**Chlamydomonas reinhardtii CHLRE_08g360900v5 – Uncharacterized protein**

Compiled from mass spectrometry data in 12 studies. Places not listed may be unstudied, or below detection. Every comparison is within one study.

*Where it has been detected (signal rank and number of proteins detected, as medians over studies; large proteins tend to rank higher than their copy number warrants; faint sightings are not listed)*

cultured cells — #270 of 2600 (11 studies, middle half 120 to 360)

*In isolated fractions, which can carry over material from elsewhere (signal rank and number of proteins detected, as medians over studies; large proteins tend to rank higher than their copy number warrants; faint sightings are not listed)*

cultured cells, thylakoids — #350 of 2200 (1 study)

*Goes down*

Chlamydomonas reinhardtii CC-4349 cells grown photoautotrophically | very low CO2 (24 h) vs high CO2, in wild type | 2× (n=6)